== Creatine (entries 1 to 276 of 552) ==

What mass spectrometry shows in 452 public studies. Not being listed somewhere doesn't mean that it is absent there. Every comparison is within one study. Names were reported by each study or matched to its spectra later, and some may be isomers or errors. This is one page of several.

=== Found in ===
• blood plasma (Homo sapiens): 50 studies
• liver (Mus musculus): 29 studies
• blood serum (Homo sapiens): 26 studies
• blood serum (Mus musculus): 24 studies
• blood plasma (Mus musculus): 20 studies
• heart (Mus musculus): 15 studies
• feces (Homo sapiens): 12 studies
• kidney (Mus musculus): 10 studies
• urine (Homo sapiens): 9 studies
• feces (Mus musculus): 9 studies
• cecal contents (Mus musculus): 9 studies
• brain (Mus musculus): 7 studies
• K562 cells (Homo sapiens): 6 studies
• lung (Mus musculus): 6 studies
• cerebrospinal fluid (Mus musculus): 6 studies
• red blood cells (Homo sapiens): 5 studies
• cerebrospinal fluid (Homo sapiens): 5 studies
• CD8 T cells (Mus musculus): 5 studies
• gastrocnemius muscle (Mus musculus): 5 studies
• urine (Mus musculus): 5 studies
• spleen (Mus musculus): 5 studies
• feces (microbial community with Homo sapiens): 5 studies
• liver (Homo sapiens): 4 studies
• blood (Homo sapiens): 4 studies
• left ventricle (Homo sapiens): 4 studies
• skeletal muscle (Mus musculus): 4 studies
• hippocampus (Rattus norvegicus): 4 studies
• skeletal muscle (Bos taurus): 3 studies
• A549 cells (Homo sapiens): 3 studies
• MDA-MB-231 cells (Homo sapiens): 3 studies
• brown adipose tissue (Mus musculus): 3 studies
• quadriceps muscle (Mus musculus): 3 studies
• retina (Mus musculus): 3 studies
• cecum (Mus musculus): 3 studies
• bone marrow-derived macrophages (Mus musculus): 3 studies
• hippocampus (Mus musculus): 3 studies
• infected red blood cells (Plasmodium falciparum with Homo sapiens): 3 studies
• blood plasma (Rattus norvegicus): 3 studies
• liver (Rattus norvegicus): 3 studies
• blood serum (Canis lupus familiaris): 2 studies
• larva (Danio rerio): 2 studies
• liver (Danio rerio): 2 studies
• breast cancer cell lines (Homo sapiens): 2 studies
• kidney cancer cell lines (Homo sapiens): 2 studies
• liver cancer cell lines (Homo sapiens): 2 studies
• prostate cancer cell lines (Homo sapiens): 2 studies
• pancreas (Homo sapiens): 2 studies
• AML cell lines (Homo sapiens): 2 studies
• induced neurons (Homo sapiens): 2 studies
• skeletal muscle (Homo sapiens): 2 studies
• multiple myeloma cells (Homo sapiens): 2 studies
• platelets (Homo sapiens): 2 studies
• MCF7 cells (Homo sapiens): 2 studies
• xenograft tumor (Homo sapiens with Mus musculus): 2 studies
• U2OS cells (Homo sapiens): 2 studies
• A375 cells (Homo sapiens): 2 studies
• right ventricle (Homo sapiens): 2 studies
• HEK293T cells (Homo sapiens): 2 studies
• SEM cells (Homo sapiens): 2 studies
• embryonic stem cells (Mus musculus): 2 studies
• induced pluripotent stem cells (Mus musculus): 2 studies
• bone marrow (Mus musculus): 2 studies
• soleus muscle (Mus musculus): 2 studies
• small intestine contents (Mus musculus): 2 studies
• urine (Mus musculus with Clostridium sporogenes): 2 studies
• CD4+ T cells (Mus musculus): 2 studies
• peritoneal macrophages (Mus musculus): 2 studies
• red blood cells (Mus musculus): 2 studies
• colon (Mus musculus): 2 studies
• cerebral cortex (Mus musculus): 2 studies
• colon contents (Mus musculus): 2 studies
• frontal cortex (Mus musculus): 2 studies
• cortex (Mus musculus): 2 studies
• hypothalamus (Rattus norvegicus): 2 studies
• right ventricle (Rattus norvegicus): 2 studies
• lung (Rattus norvegicus): 2 studies
• feces (microbial community with Mus musculus): 2 studies
• sea ice (microbial community): 2 studies
• seawater (microbial community): 2 studies
• whole animal (Aphaenogaster picea): 1 study
• merozoites (Babesia divergens): 1 study
• uterine fluid (Bos taurus): 1 study
• L1 larva (Caenorhabditis elegans): 1 study
• MDCK cells (Canis lupus familiaris): 1 study
• blood plasma (Canis lupus familiaris): 1 study
• feces (Canis lupus familiaris): 1 study
• blood plasma (Capra hircus): 1 study
• milk (Capra hircus): 1 study
• fish muscle (Clupea harengus): 1 study
• root (Cynodon transvaalensis with Belonolaimus longicaudatus): 1 study
• whole larva (Danio rerio): 1 study
• embryo (Danio rerio): 1 study
• brain (Danio rerio): 1 study
• eye (Danio rerio): 1 study
• fin (Danio rerio): 1 study
• heart (Danio rerio): 1 study
• intestine (Danio rerio): 1 study
• muscle (Danio rerio): 1 study
• blood serum (Danio rerio): 1 study
• head (Drosophila melanogaster): 1 study
• fruit (Eriobotrya japonica): 1 study
• muscle (Gallus gallus): 1 study
• autonomic ganglia cancer cell lines (Homo sapiens): 1 study
• biliary tract cancer cell lines (Homo sapiens): 1 study
• bone cancer cell lines (Homo sapiens): 1 study
• central nervous system cancer cell lines (Homo sapiens): 1 study
• endometrium cancer cell lines (Homo sapiens): 1 study
• haematopoietic and lymphoid cancer cell lines (Homo sapiens): 1 study
• large intestine cancer cell lines (Homo sapiens): 1 study
• lung cancer cell lines (Homo sapiens): 1 study
• esophagus cancer cell lines (Homo sapiens): 1 study
• ovary cancer cell lines (Homo sapiens): 1 study
• pancreas cancer cell lines (Homo sapiens): 1 study
• pleura cancer cell lines (Homo sapiens): 1 study
• salivary gland cancer cell lines (Homo sapiens): 1 study
• skin cancer cell lines (Homo sapiens): 1 study
• soft tissue cancer cell lines (Homo sapiens): 1 study
• stomach cancer cell lines (Homo sapiens): 1 study
• thyroid cancer cells (Homo sapiens): 1 study
• upper aerodigestive tract cancer cell lines (Homo sapiens): 1 study
• urinary tract cancer cells (Homo sapiens): 1 study
• breast (Homo sapiens): 1 study
• scalp (Homo sapiens): 1 study
• armpit skin surface (Homo sapiens): 1 study
• HL-60 cells (Homo sapiens): 1 study
• keratinocytes (Homo sapiens): 1 study
• melanoma cells (Homo sapiens): 1 study
• pancreatic cyst fluid (Homo sapiens): 1 study
• BeWo cells (Homo sapiens): 1 study
• pluripotent stem cells (Homo sapiens): 1 study
• prostate (Homo sapiens): 1 study
• muscle (Homo sapiens): 1 study
• HT-29 cells (Homo sapiens): 1 study
• breast milk (Homo sapiens): 1 study
• HepG2 cells (Homo sapiens): 1 study
• B-cell ALL cell lines (Homo sapiens): 1 study
• B-cell lymphoma cell lines (Homo sapiens): 1 study
• CML cell lines (Homo sapiens): 1 study
• Ewing sarcoma cell lines (Homo sapiens): 1 study
• T-cell ALL cell lines (Homo sapiens): 1 study
• T-cell lymphoma cell lines (Homo sapiens): 1 study
• bile duct cancer cell lines (Homo sapiens): 1 study
• chondrosarcoma cell lines (Homo sapiens): 1 study
• colorectal cancer cell lines (Homo sapiens): 1 study
• endometrial cancer cell lines (Homo sapiens): 1 study
• esophageal cancer cell lines (Homo sapiens): 1 study
• giant cell tumor cells (Homo sapiens): 1 study
• glioma cells (Homo sapiens): 1 study
• other leukemia cell lines (Homo sapiens): 1 study
• NSCLC cell lines (Homo sapiens): 1 study
• small cell lung cancer cells (Homo sapiens): 1 study
• Burkitt lymphoma cell lines (Homo sapiens): 1 study
• diffuse large B-cell lymphoma cell lines (Homo sapiens): 1 study
• Hodgkin lymphoma cell lines (Homo sapiens): 1 study
• medulloblastoma cell lines (Homo sapiens): 1 study
• melanoma cell lines (Homo sapiens): 1 study
• mesothelioma cell lines (Homo sapiens): 1 study
• neuroblastoma cell lines (Homo sapiens): 1 study
• osteosarcoma cell lines (Homo sapiens): 1 study
• ovarian cancer cell lines (Homo sapiens): 1 study
• pancreatic cancer cell lines (Homo sapiens): 1 study
• HTR-8/SVneo cells (Homo sapiens): 1 study
• blood serum (Homo sapiens with Plasmodium falciparum): 1 study
• fibroblasts (Homo sapiens): 1 study
• OVCAR-8 cells (Homo sapiens): 1 study
• NCI/ADR-RES cells (Homo sapiens): 1 study
• jejunum lumen (Homo sapiens): 1 study
• 8988T cells (Homo sapiens): 1 study
• CAR T cells (Homo sapiens): 1 study
• HK-2 cells (Homo sapiens): 1 study
• 786-O cells (Homo sapiens): 1 study
• 786-M1A cells (Homo sapiens): 1 study
• 786-M2A cells (Homo sapiens): 1 study
• HOG cells (Homo sapiens): 1 study
• brain organoids (Homo sapiens): 1 study
• BT-474 cells (Homo sapiens): 1 study
• midbrain organoids (Homo sapiens): 1 study
• saliva (Homo sapiens): 1 study
• neutrophils (Homo sapiens): 1 study
• thyroid (Homo sapiens): 1 study
• fallopian tube epithelial cells (Homo sapiens): 1 study
• ovarian cancer cells (Homo sapiens): 1 study
• UOK262 cells (Homo sapiens): 1 study
• A549 cells (Homo sapiens with Rickettsia parkeri): 1 study
• amniotic fluid (Homo sapiens): 1 study
• ICC21 cells (Homo sapiens): 1 study
• prostate tumor xenograft (Homo sapiens with Mus musculus): 1 study
• peripheral blood mononuclear cells (Homo sapiens): 1 study
• tumor-associated myeloid cells (Homo sapiens): 1 study
• esophagus (Homo sapiens): 1 study
• KURAMOCHI cells (Homo sapiens): 1 study
• CD8 CAR-T cells (Homo sapiens): 1 study
• primary tumor (Homo sapiens): 1 study
• metastatic tumor (Homo sapiens): 1 study
• glioblastoma cells (Homo sapiens): 1 study
• JHOC-5 cells (Homo sapiens): 1 study
• skin-derived cells (Homo sapiens): 1 study
• pulmonary artery smooth muscle cells (Homo sapiens): 1 study
• MDA-MB-453 cells (Homo sapiens): 1 study
• lymphoblastoid cells (Homo sapiens): 1 study
• HT-1080 cells (Homo sapiens): 1 study
• HEK293 cells (Homo sapiens): 1 study
• iPSC-derived cardiomyocytes (Homo sapiens): 1 study
• lung tumor (Homo sapiens): 1 study
• T cells (Homo sapiens): 1 study
• MIA PaCa-2 cells (Homo sapiens): 1 study
• iPSC-derived microglia (Homo sapiens): 1 study
• vitreous humor (Homo sapiens): 1 study
• A375-VR cells (Homo sapiens): 1 study
• red blood cells (Homo sapiens with Babesia divergens): 1 study
• MCF10A cells (Homo sapiens): 1 study
• natural killer cells (Homo sapiens): 1 study
• IMR-90 cells (Homo sapiens): 1 study
• H1299 cells (Homo sapiens): 1 study
• A-498 cells (Homo sapiens): 1 study
• UMRC-2 cells (Homo sapiens): 1 study
• UMRC-6 cells (Homo sapiens): 1 study
• clear cell renal cell carcinoma (Homo sapiens): 1 study
• kidney (Homo sapiens): 1 study
• right atrium (Homo sapiens): 1 study
• cerebral cortex (Homo sapiens): 1 study
• cerebellum (Homo sapiens): 1 study
• lymphoblastoid cell lines (Homo sapiens): 1 study
• neural progenitor cells (Homo sapiens): 1 study
• iPSC-derived neural progenitor cells (Homo sapiens): 1 study
• iPSC-derived forebrain neurons (Homo sapiens): 1 study
• iPSC-derived forebrain excitatory neurons (Homo sapiens): 1 study
• 143B cells (Homo sapiens): 1 study
• 143B cells (Homo sapiens with Saccharomyces cerevisiae): 1 study
• NALM-6 cells (Homo sapiens): 1 study
• REH cells (Homo sapiens): 1 study
• PC-3 cells (Homo sapiens): 1 study
• MDS-L cells (Homo sapiens): 1 study
• SEM cells from CNS (Homo sapiens): 1 study
• glioma stem cells (Homo sapiens): 1 study
• liver (Macaca fascicularis): 1 study
• blood serum (Macaca fascicularis): 1 study
• hepatic portal vein serum (Macaca fascicularis): 1 study
• ground meat (Meleagris gallopavo): 1 study
• cecal contents (Mesocricetus auratus): 1 study
• gut (Mus musculus): 1 study
• placenta (Mus musculus): 1 study
• esophagus (Mus musculus): 1 study
• natural killer cells (Mus musculus): 1 study
• embryonic fibroblasts (Mus musculus): 1 study
• hindbrain (Mus musculus): 1 study
• feces (Mus musculus with Bacteroides acidifaciens): 1 study
• feces (Mus musculus with Clostridia): 1 study
• feces (Mus musculus with Escherichia coli): 1 study
• NIH-3T3 cells (Mus musculus): 1 study
• glioblastoma neurospheres (Mus musculus): 1 study
• RAW264.7 cells (Mus musculus): 1 study
• RAW264.7 cells (Mus musculus with murine norovirus 1): 1 study
• hypothalamus (Mus musculus): 1 study
• nucleus accumbens (Mus musculus): 1 study
• cecal contents (Mus musculus with Clostridioides difficile): 1 study
• blood (Mus musculus): 1 study
• C2C12 myoblasts (Mus musculus): 1 study
• kidney cortex (Mus musculus): 1 study
• anterior cortex (Mus musculus): 1 study
• soft tissue sarcoma (Mus musculus): 1 study
• cecal contents (Mus musculus with Bacteroides thetaiotaomicron with Collinsella aerofaciens with Eubacterium rectale with Parabacteroides distasonis with Edwardsiella tarda): 1 study
• cecal contents (Mus musculus with Bacteroides thetaiotaomicron with Collinsella aerofaciens with Eubacterium rectale with Parabacteroides distasonis with Edwardsiella tarda with Clostridium sporogenes): 1 study
• cecal contents (Mus musculus with Bacteroides thetaiotaomicron): 1 study
• cecal contents (Mus musculus with Clostridium sporogenes): 1 study
• cecal contents (Mus musculus with Anaerostipes sp.): 1 study
• cecal contents (Mus musculus with Citrobacter portucalensis): 1 study
• feces (Mus musculus with Bacteroides thetaiotaomicron with Collinsella aerofaciens with Eubacterium rectale with Parabacteroides distasonis with Edwardsiella tarda): 1 study
• feces (Mus musculus with Bacteroides thetaiotaomicron with Collinsella aerofaciens with Eubacterium rectale with Parabacteroides distasonis with Edwardsiella tarda with Clostridium sporogenes): 1 study
• feces (Mus musculus with Bacteroides thetaiotaomicron): 1 study
• feces (Mus musculus with Clostridium sporogenes): 1 study
• feces (Mus musculus with Anaerostipes sp.): 1 study
• feces (Mus musculus with Citrobacter portucalensis): 1 study
• blood serum (Mus musculus with Bacteroides thetaiotaomicron with Collinsella aerofaciens with Eubacterium rectale with Parabacteroides distasonis with Edwardsiella tarda): 1 study
• blood serum (Mus musculus with Bacteroides thetaiotaomicron with Collinsella aerofaciens with Eubacterium rectale with Parabacteroides distasonis with Edwardsiella tarda with Clostridium sporogenes): 1 study
• blood serum (Mus musculus with Bacteroides thetaiotaomicron): 1 study